NVIE_016830, DUF87 domain-containing protein, Nitrososphaera viennensis [A0A060HKE9]

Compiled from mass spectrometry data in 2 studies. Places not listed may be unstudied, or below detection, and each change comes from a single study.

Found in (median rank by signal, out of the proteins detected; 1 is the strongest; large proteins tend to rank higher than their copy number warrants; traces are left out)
- cultured cells [#540 of 1100 (2 studies, 420 to 670)]

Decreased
- 0.1 mM vs 2 mM inorganic carbon, with catalase, in Nitrososphaera viennensis strain EN76 cultures: 1.7x (n=9)
- 0 mM vs 0.25 mM inorganic carbon, with pyruvate, in Nitrososphaera viennensis strain EN76 cultures: 1.8x (n=5)